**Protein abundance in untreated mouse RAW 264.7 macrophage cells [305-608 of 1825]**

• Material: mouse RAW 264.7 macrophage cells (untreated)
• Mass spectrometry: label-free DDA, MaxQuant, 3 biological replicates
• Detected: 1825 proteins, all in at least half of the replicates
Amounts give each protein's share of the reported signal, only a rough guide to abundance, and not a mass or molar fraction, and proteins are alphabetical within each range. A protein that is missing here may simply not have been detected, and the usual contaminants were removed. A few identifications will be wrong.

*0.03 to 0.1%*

| symbol | protein id | name |
| --- | --- | --- |
| Actr3 | Q99JY9 | Actin-related protein 3 |
| Ak2 | Q9WTP6 | Adenylate kinase 2, mitochondrial |
| Anxa4 | P97429 | Annexin A4 |
| Anxa6 | P14824 | Annexin A6 |
| Arhgdib | Q61599 | Rho GDP-dissociation inhibitor 2 |
| Arpc5 | Q9CPW4 | Actin-related protein 2/3 complex subunit 5 |
| Atp5mf | P56135 | ATP synthase F(0) complex subunit f, mitochondrial |
| Atp6v1a | P50516 | V-type proton ATPase catalytic subunit A |
| Atp6v1g1 | Q9CR51 | V-type proton ATPase subunit G 1 |
| Blvra | Q9CY64 | Biliverdin reductase A |
| Cad | B2RQC6 | Multifunctional protein CAD |
| Capzb | P47757 | F-actin-capping protein subunit beta |
| Cbx3 | P23198 | Chromobox protein homolog 3 |
| Cct7 | P80313 | T-complex protein 1 subunit eta |
| Cdc37 | Q61081 | Hsp90 co-chaperone Cdc37 |
| Chmp4b | Q9D8B3 | Charged multivesicular body protein 4b |
| Clta | O08585 | Clathrin light chain A |
| Cmpk1 | Q9DBP5 | UMP-CMP kinase |
| Cnpy2 | Q9QXT0 | Protein canopy homolog 2 |
| Colgalt1 | Q8K297 | Procollagen galactosyltransferase 1 |
| Cox4i1 | P19783 | Cytochrome c oxidase subunit 4 isoform 1, mitochondrial |
| Cox6b1 | P56391 | Cytochrome c oxidase subunit 6B1 |
| Cs | Q9CZU6 | Citrate synthase, mitochondrial |
| Cyrib | Q921M7 | CYFIP-related Rac1 interactor B |
| Dars1 | Q922B2 | Aspartate--tRNA ligase, cytoplasmic |
| Ddx21 | Q9JIK5 | Nucleolar RNA helicase 2 |
| Dek | Q7TNV0 | Protein DEK |
| Dlst | Q9D2G2 | Dihydrolipoyllysine-residue succinyltransferase component of 2-oxoglutarate dehydrogenase complex, mitochondrial |
| Ehd1 | Q9WVK4 | EH domain-containing protein 1 |
| Eif2s1 | Q6ZWX6 | Eukaryotic translation initiation factor 2 subunit 1 |
| Eif2s2 | Q99L45 | Eukaryotic translation initiation factor 2 subunit 2 |
| Eif3c | Q8R1B4 | Eukaryotic translation initiation factor 3 subunit C |
| Eif3g | Q9Z1D1 | Eukaryotic translation initiation factor 3 subunit G |
| Eif4h | Q9WUK2 | Eukaryotic translation initiation factor 4H |
| Elob | P62869 | Elongin-B |
| Erp44 | Q9D1Q6 | Endoplasmic reticulum resident protein 44 |
| Etfa | Q99LC5 | Electron transfer flavoprotein subunit alpha, mitochondrial |
| Etfb | Q9DCW4 | Electron transfer flavoprotein subunit beta |
| Fabp5 | Q05816 | Fatty acid-binding protein 5 |
| Fam162a | Q9D6U8 | Protein FAM162A |
| Farsa | Q8C0C7 | Phenylalanine--tRNA ligase alpha subunit |
| Fasn | P19096 | Fatty acid synthase |
| Fh | P97807 | Fumarate hydratase, mitochondrial |
| Fkbp1a | P26883 | Peptidyl-prolyl cis-trans isomerase FKBP1A |
| Fkbp3 | Q62446 | Peptidyl-prolyl cis-trans isomerase FKBP3 |
| Fkbp4 | P30416 | Peptidyl-prolyl cis-trans isomerase FKBP4 |
| Fubp1 | Q91WJ8 | Far upstream element-binding protein 1 |
| G3bp1 | P97855 | Ras GTPase-activating protein-binding protein 1 |
| G6pdx | Q00612 | Glucose-6-phosphate 1-dehydrogenase X |
| Galk1 | Q9R0N0 | Galactokinase |
| Ganab | Q8BHN3 | Neutral alpha-glucosidase AB |
| Gcn1 | E9PVA8 | Stalled ribosome sensor GCN1 |
| Gmfb | Q9CQI3 | Glia maturation factor beta |
| Gripap1 | Q8VD04 | GRIP1-associated protein 1 |
| H2-K1 | P01902 | H-2 class I histocompatibility antigen, K-D alpha chain |
| Hcls1 | P49710 | Hematopoietic lineage cell-specific protein |
| Hint1 | P70349 | Adenosine 5'-monophosphoramidase HINT1 |
| Hnrnpl | Q8R081 | Heterogeneous nuclear ribonucleoprotein L |
| Hprt1 | P00493 | Hypoxanthine-guanine phosphoribosyltransferase |
| Immt | Q8CAQ8 | MICOS complex subunit Mic60 |
| Impdh2 | P24547 | Inosine-5'-monophosphate dehydrogenase 2 |
| Ipo5 | Q8BKC5 | Importin-5 |
| Itgam | P05555 | Integrin alpha-M |
| Lamp1 | P11438 | Lysosome-associated membrane glycoprotein 1 |
| Lars1 | Q8BMJ2 | Leucine--tRNA ligase, cytoplasmic |
| Lrp1 | Q91ZX7 | Prolow-density lipoprotein receptor-related protein 1 |
| Matr3 | Q8K310 | Matrin-3 |
| Mtdh | Q80WJ7 | Protein LYRIC |
| Mthfd1 | Q922D8 | C-1-tetrahydrofolate synthase, cytoplasmic |
| Naca | P70670 | Nascent polypeptide-associated complex subunit alpha, muscle-specific form |
| Nap1l4 | Q78ZA7 | Nucleosome assembly protein 1-like 4 |
| Nars1 | Q8BP47 | Asparagine--tRNA ligase, cytoplasmic |
| Ndrg1 | Q62433 | Protein NDRG1 |
| Nme2 | Q01768 | Nucleoside diphosphate kinase B |
| Nolc1 | E9Q5C9 | Nucleolar and coiled-body phosphoprotein 1 |
| Nop56 | Q9D6Z1 | Nucleolar protein 56 |
| Nsf | P46460 | Vesicle-fusing ATPase |
| Nsun2 | Q1HFZ0 | RNA cytosine C(5)-methyltransferase NSUN2 |
| Nudc | O35685 | Nuclear migration protein nudC |
| Nup93 | Q8BJ71 | Nuclear pore complex protein Nup93 |
| Ola1 | Q9CZ30 | Obg-like ATPase 1 |
| Paics | Q9DCL9 | Bifunctional phosphoribosylaminoimidazole carboxylase/phosphoribosylaminoimidazole succinocarboxamide synthetase |
| Pdap1 | Q3UHX2 | 28 kDa heat- and acid-stable phosphoprotein |
| Pdcd6ip | Q9WU78 | Programmed cell death 6-interacting protein |
| Phb2 | O35129 | Prohibitin-2 |
| Ppp1r12a | Q9DBR7 | Protein phosphatase 1 regulatory subunit 12A |
| Ppp2r1a | Q76MZ3 | Serine/threonine-protein phosphatase 2A 65 kDa regulatory subunit A alpha isoform |
| Ppp4r3a | Q6P2K6 | Serine/threonine-protein phosphatase 4 regulatory subunit 3A |
| Prdx4 | O08807 | Peroxiredoxin-4 |
| Psat1 | Q99K85 | Phosphoserine aminotransferase |
| Psma5 | Q9Z2U1 | Proteasome subunit alpha type-5 |
| Psma7/Psma8 | Q9Z2U0 | Proteasome subunit alpha type-7 |
| Psmc2 | P46471 | 26S proteasome regulatory subunit 7 |
| Psmd11 | Q8BG32 | 26S proteasome non-ATPase regulatory subunit 11 |
| Psmd5 | Q8BJY1 | 26S proteasome non-ATPase regulatory subunit 5 |
| Rap1b | Q99JI6 | Ras-related protein Rap-1b |
| Rap2c/Rap2a | Q8BU31 | Ras-related protein Rap-2c |
| Rbm8a | Q9CWZ3 | RNA-binding protein 8A |
| Rbmxl1/Rbmx | Q91VM5 | RNA binding motif protein, X-linked-like-1 |
| Rhoa | Q9QUI0 | Transforming protein RhoA |
| Rpl10a | P53026 | Large ribosomal subunit protein uL1 |
| Rpl13a | P19253 | Large ribosomal subunit protein uL13 |
| Rpl17 | Q9CPR4 | Large ribosomal subunit protein uL22 |
| Rpl3 | P27659 | Large ribosomal subunit protein uL3 |
| Rpl35 | Q6ZWV7 | Large ribosomal subunit protein uL29 |
| Rpl8 | P62918 | Large ribosomal subunit protein uL2 |
| Rps13 | P62301 | Small ribosomal subunit protein uS15 |
| Rps17 | P63276 | Small ribosomal subunit protein eS17 |
| Rps26 | P62855 | Small ribosomal subunit protein eS26 |
| Rps3a | P97351 | Small ribosomal subunit protein eS1 |
| Rrbp1 | Q99PL5 | Ribosome-binding protein 1 |
| Ruvbl2 | Q9WTM5 | RuvB-like 2 |
| S100a10 | P08207 | Protein S100-A10 |
| Safb/Safb2 | D3YXK2 | Scaffold attachment factor B1 |
| Sdhb | Q9CQA3 | Succinate dehydrogenase [ubiquinone] iron-sulfur subunit, mitochondrial |
| Sec61b | Q9CQS8 | Protein transport protein Sec61 subunit beta |
| Sf3b2 | Q3UJB0 | Splicing factor 3B subunit 2 |
| Slc25a4 | P48962 | ADP/ATP translocase 1 |
| Slc2a1 | P17809 | Solute carrier family 2, facilitated glucose transporter member 1 |
| Slc3a2 | P10852 | Amino acid transporter heavy chain SLC3A2 |
| Snrpa1 | P57784 | U2 small nuclear ribonucleoprotein A' |
| Snrpd3 | P62320 | Small nuclear ribonucleoprotein Sm D3 |
| Snx2 | Q9CWK8 | Sorting nexin-2 |
| Snx9 | Q91VH2 | Sorting nexin-9 |
| Sod2 | P09671 | Superoxide dismutase [Mn], mitochondrial |
| Ssb | P32067 | Lupus La protein homolog |
| Ssrp1 | Q08943 | FACT complex subunit SSRP1 |
| Tardbp | Q921F2 | TAR DNA-binding protein 43 |
| Timm13 | P62075 | Mitochondrial import inner membrane translocase subunit Tim13 |
| Tpd52l2 | Q9CYZ2 | Tumor protein D54 |
| Tpr | F6ZDS4 | Nucleoprotein TPR |
| Trmt112 | Q9DCG9 | Multifunctional methyltransferase subunit TRM112-like protein |
| Txnl1 | Q8CDN6 | Thioredoxin-like protein 1 |
| U2af1/U2af1l4 | Q9D883 | Splicing factor U2AF 35 kDa subunit |
| U2af2 | P26369 | Splicing factor U2AF 65 kDa subunit |
| Ube2l3 | P68037 | Ubiquitin-conjugating enzyme E2 L3 |
| Uggt1 | Q6P5E4 | UDP-glucose:glycoprotein glucosyltransferase 1 |
| Uqcrb | Q9D855 | Cytochrome b-c1 complex subunit 7 |
| Usp14 | Q9JMA1 | Ubiquitin carboxyl-terminal hydrolase 14 |
| Usp5 | P56399 | Ubiquitin carboxyl-terminal hydrolase 5 |
| Vapb | Q9QY76 | Vesicle-associated membrane protein-associated protein B |
| Vdac1 | Q60932 | Non-selective voltage-gated ion channel VDAC1 |
| Ywhah | P68510 | 14-3-3 protein eta |

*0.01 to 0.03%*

| gene | accession | protein |
| --- | --- | --- |
| Acly | Q91V92 | ATP-citrate synthase |
| Akr1b8 | P45377 | Aldose reductase-related protein 2 |
| Alcam | Q61490 | CD166 antigen |
| Anxa3 | O35639 | Annexin A3 |
| Apobr | Q8VBT6 | Apolipoprotein B receptor |
| Arcn1 | Q5XJY5 | Coatomer subunit delta |
| Arf3/Arf1/Arf2 | P61205 | ADP-ribosylation factor 3 |
| Arpc1b | Q9WV32 | Actin-related protein 2/3 complex subunit 1B |
| Arpc4 | P59999 | Actin-related protein 2/3 complex subunit 4 |
| Atp5me | Q06185 | ATP synthase F(0) complex subunit e, mitochondrial |
| Atp6v1e1 | P50518 | V-type proton ATPase subunit E 1 |
| Atp6v1f | Q9D1K2 | V-type proton ATPase subunit F |
| Bax | Q07813 | Apoptosis regulator BAX |
| Bola1 | Q9D8S9 | BolA-like protein 1 |
| Btf3 | Q64152 | Transcription factor BTF3 |
| Cand1 | Q6ZQ38 | Cullin-associated NEDD8-dissociated protein 1 |
| Cd9 | P40240 | CD9 antigen |
| Chchd3 | Q9CRB9 | MICOS complex subunit Mic19 |
| Cip2a | Q8BWY9 | Protein CIP2A |
| Clic4 | Q9QYB1 | Chloride intracellular channel protein 4 |
| Cnbp | P53996 | CCHC-type zinc finger nucleic acid binding protein |
| Cox7a2 | P48771 | Cytochrome c oxidase subunit 7A2, mitochondrial |
| Csde1 | Q91W50 | Cold shock domain-containing protein E1 |
| Cse1l | Q9ERK4 | Exportin-2 |
| Ctps1 | P70698 | CTP synthase 1 |
| Cyb5b | Q9CQX2 | Cytochrome b5 type B |
| Cyb5r3 | Q9DCN2 | NADH-cytochrome b5 reductase 3 |
| Cybb | Q61093 | NADPH oxidase 2 |
| Dab2 | P98078 | Disabled homolog 2 |
| Dbi | P31786 | Acyl-CoA-binding protein |
| Ddost | O54734 | Dolichyl-diphosphooligosaccharide--protein glycosyltransferase 48 kDa subunit |
| Ddx1 | Q91VR5 | ATP-dependent RNA helicase DDX1 |
| Dhx15 | O35286 | ATP-dependent RNA helicase DHX15 |
| Dkc1 | Q9ESX5 | H/ACA ribonucleoprotein complex subunit DKC1 |
| Dlat | Q8BMF4 | Dihydrolipoyllysine-residue acetyltransferase component of pyruvate dehydrogenase complex, mitochondrial |
| Dnajb11 | Q99KV1 | DnaJ homolog subfamily B member 11 |
| Dpysl2 | O08553 | Dihydropyrimidinase-related protein 2 |
| Dstn | Q9R0P5 | Destrin |
| Ehd4 | Q9EQP2 | EH domain-containing protein 4 |
| Eif3a | P23116 | Eukaryotic translation initiation factor 3 subunit A |
| Eif3b | Q8JZQ9 | Eukaryotic translation initiation factor 3 subunit B |
| Elavl1 | P70372 | ELAV-like protein 1 |
| Eprs1 | Q8CGC7 | Bifunctional glutamate/proline--tRNA ligase |
| Esd | Q9R0P3 | S-formylglutathione hydrolase |
| Farsb | Q9WUA2 | Phenylalanine--tRNA ligase beta subunit |
| Fermt3 | Q8K1B8 | Fermitin family homolog 3 |
| Fkbp2 | P45878 | Peptidyl-prolyl cis-trans isomerase FKBP2 |
| Flii | Q9JJ28 | Protein flightless-1 homolog |
| Fmnl1 | Q9JL26 | Formin-like protein 1 |
| Fus | P56959 | RNA-binding protein FUS |
| Gars1 | Q9CZD3 | Glycine--tRNA ligase |
| Glg1 | Q61543 | Golgi apparatus protein 1 |
| Glo1 | Q9CPU0 | Lactoylglutathione lyase |
| Glrx | Q9QUH0 | Glutaredoxin-1 |
| Glud1 | P26443 | Glutamate dehydrogenase 1, mitochondrial |
| Gnb2 | P62880 | Guanine nucleotide-binding protein G(I)/G(S)/G(T) subunit beta-2 |
| Gnl3 | Q8CI11 | Guanine nucleotide-binding protein-like 3 |
| Got1 | P05201 | Aspartate aminotransferase, cytoplasmic |
| Gpx1 | P11352 | Glutathione peroxidase 1 |
| Grpel1 | Q99LP6 | GrpE protein homolog 1, mitochondrial |
| H1-0 | P10922 | Histone H1.0 |
| H2-D1 | P01900 | H-2 class I histocompatibility antigen, D-D alpha chain |
| Hars1 | Q61035 | Histidine--tRNA ligase, cytoplasmic |
| Hdlbp | Q8VDJ3 | Vigilin |
| Hnrnph1 | O35737 | Heterogeneous nuclear ribonucleoprotein H |
| Hnrnpul2 | Q00PI9 | Heterogeneous nuclear ribonucleoprotein U-like protein 2 |
| Hsd17b10 | O08756 | 3-hydroxyacyl-CoA dehydrogenase type-2 |
| Hspa1a/Hspa1b | Q61696 | Heat shock 70 kDa protein 1A |
| Idi1 | P58044 | Isopentenyl-diphosphate Delta-isomerase 1 |
| Kif5b | Q61768 | Kinesin-1 heavy chain |
| Kpna2 | P52293 | Importin subunit alpha-1 |
| Lgmn | O89017 | Legumain |
| Lman2 | Q9DBH5 | Vesicular integral-membrane protein VIP36 |
| Lnpep | Q8C129 | Leucyl-cystinyl aminopeptidase |
| Lonp1 | Q8CGK3 | Lon protease homolog, mitochondrial |
| Lrpap1 | P55302 | Alpha-2-macroglobulin receptor-associated protein |
| Lrrc47 | Q505F5 | Leucine-rich repeat-containing protein 47 |
| Mapre1 | Q61166 | Microtubule-associated protein RP/EB family member 1 |
| Mcm2 | P97310 | DNA replication licensing factor MCM2 |
| Myo1e | E9Q634 | Unconventional myosin-Ie |
| Napg | Q9CWZ7 | Gamma-soluble NSF attachment protein |
| Nat10 | Q8K224 | RNA cytidine acetyltransferase |
| Ndufb10 | Q9DCS9 | NADH dehydrogenase [ubiquinone] 1 beta subcomplex subunit 10 |
| Nop2 | Q922K7 | 28S rRNA (cytosine-C(5))-methyltransferase |
| Npm3 | Q9CPP0 | Nucleoplasmin-3 |
| Nsfl1c | Q9CZ44 | NSFL1 cofactor p47 |
| Nucb2 | P81117 | Nucleobindin-2 |
| Numa1 | E9Q7G0 | Nuclear mitotic apparatus protein 1 |
| Oas3 | Q8VI93 | 2'-5'-oligoadenylate synthase 3 |
| Oxsr1 | Q6P9R2 | Serine/threonine-protein kinase OSR1 |
| Pabpn1 | Q8CCS6 | Polyadenylate-binding protein 2 |
| Pafah1b2 | Q61206 | Platelet-activating factor acetylhydrolase IB subunit alpha2 |
| Pafah1b3 | Q61205 | Platelet-activating factor acetylhydrolase IB subunit alpha1 |
| Pak2 | Q8CIN4 | Serine/threonine-protein kinase PAK 2 |
| Pcid2 | Q8BFV2 | PCI domain-containing protein 2 |
| Pdcd5 | P56812 | Programmed cell death protein 5 |
| Pfdn6 | Q03958 | Prefoldin subunit 6 |
| Pla2g4a | P47713 | Cytosolic phospholipase A2 |
| Por | P37040 | NADPH--cytochrome P450 reductase |
| Ppp1cb | P62141 | Serine/threonine-protein phosphatase PP1-beta catalytic subunit |
| Psmc3 | O88685 | 26S proteasome regulatory subunit 6A |
| Psmc4 | P54775 | 26S proteasome regulatory subunit 6B |
| Psmd13 | Q9WVJ2 | 26S proteasome non-ATPase regulatory subunit 13 |
| Psme3 | P61290 | Proteasome activator complex subunit 3 |
| Pspc1 | Q8R326 | Paraspeckle component 1 |
| Pura | P42669 | Transcriptional activator protein Pur-alpha |
| Rab11fip1 | Q9D620 | Rab11 family-interacting protein 1 |
| Rab14 | Q91V41 | Ras-related protein Rab-14 |
| Rab1b | Q9D1G1 | Ras-related protein Rab-1B |
| Rab2a | P53994 | Ras-related protein Rab-2A |
| Rack1 | P68040 | Small ribosomal subunit protein RACK1 |
| Rad23b | P54728 | UV excision repair protein RAD23 homolog B |
| Rars1 | Q9D0I9 | Arginine--tRNA ligase, cytoplasmic |
| Rbm25 | B2RY56 | RNA-binding protein 25 |
| Rcn2 | Q8BP92 | Reticulocalbin-2 |
| Rpl10/Rpl10l | Q6ZWV3 | Large ribosomal subunit protein uL16 |
| Rpl15 | Q9CZM2 | Large ribosomal subunit protein eL15 |
| Rpl21 | O09167 | Large ribosomal subunit protein eL21 |
| Rpl27 | P61358 | Large ribosomal subunit protein eL27 |
| Rpl38 | Q9JJI8 | Large ribosomal subunit protein eL38 |
| Rps10 | P63325 | Small ribosomal subunit protein eS10 |
| Rps15a | P62245 | Small ribosomal subunit protein uS8 |
| Rps24 | P62849 | Small ribosomal subunit protein eS24 |
| Rsl1d1 | Q8BVY0 | Ribosomal L1 domain-containing protein 1 |
| Rtcb | Q99LF4 | RNA-splicing ligase RtcB homolog |
| Scp2 | P32020 | Sterol carrier protein 2 |
| Sdha | Q8K2B3 | Succinate dehydrogenase [ubiquinone] flavoprotein subunit, mitochondrial |
| Selenbp1/Selenbp2 | P17563 | Methanethiol oxidase |
| Sf1 | Q64213 | Splicing factor 1 |
| Sf3a1 | Q8K4Z5 | Splicing factor 3A subunit 1 |
| Sh3bgrl | Q9JJU8 | Adapter Sh3bgrl |
| Siglec1 | Q62230 | Sialoadhesin |
| Slc25a3 | Q8VEM8 | Solute carrier family 25 member 3 |
| Snrnp70 | Q62376 | U1 small nuclear ribonucleoprotein 70 kDa |
| Snrpa | Q62189 | U1 small nuclear ribonucleoprotein A |
| Snw1 | Q9CSN1 | SNW domain-containing protein 1 |
| Snx3 | O70492 | Sorting nexin-3 |
| Soat1 | Q61263 | Sterol O-acyltransferase 1 |
| Srm | Q64674 | Spermidine synthase |
| Srrm2 | Q8BTI8 | Serine/arginine repetitive matrix protein 2 |
| Srsf7 | Q8BL97 | Serine/arginine-rich splicing factor 7 |
| Stoml2 | Q99JB2 | Stomatin-like protein 2, mitochondrial |
| Stt3a | P46978 | Dolichyl-diphosphooligosaccharide--protein glycosyltransferase subunit STT3A |
| Tbca | P48428 | Tubulin-specific chaperone A |
| Tfrc | Q62351 | Transferrin receptor protein 1 |
| Tmed9 | Q99KF1 | Transmembrane emp24 domain-containing protein 9 |
| Tmem109 | Q3UBX0 | Voltage-gated monoatomic cation channel TMEM109 |
| Tnpo1 | Q8BFY9 | Transportin-1 |
| Tufm | Q8BFR5 | Elongation factor Tu, mitochondrial |
| Txnrd1 | Q9JMH6 | Thioredoxin reductase 1, cytoplasmic |
| Uap1l1 | Q3TW96 | UDP-N-acetylhexosamine pyrophosphorylase-like protein 1 |
| Uba2 | Q9Z1F9 | SUMO-activating enzyme subunit 2 |
| Ubap2l | Q80X50 | Ubiquitin-associated protein 2-like |
| Ube2k | P61087 | Ubiquitin-conjugating enzyme E2 K |
| Ube2m | P61082 | NEDD8-conjugating enzyme Ubc12 |
| Uchl3/Uchl4 | Q9JKB1 | Ubiquitin carboxyl-terminal hydrolase isozyme L3 |
| Uqcrc1 | Q9CZ13 | Cytochrome b-c1 complex subunit 1, mitochondrial |
| Vasp | P70460 | Vasodilator-stimulated phosphoprotein |
| Vat1 | Q62465 | Synaptic vesicle membrane protein VAT-1 homolog |
| Vdac2 | Q60930 | Non-selective voltage-gated ion channel VDAC2 |
| Vps35 | Q9EQH3 | Vacuolar protein sorting-associated protein 35 |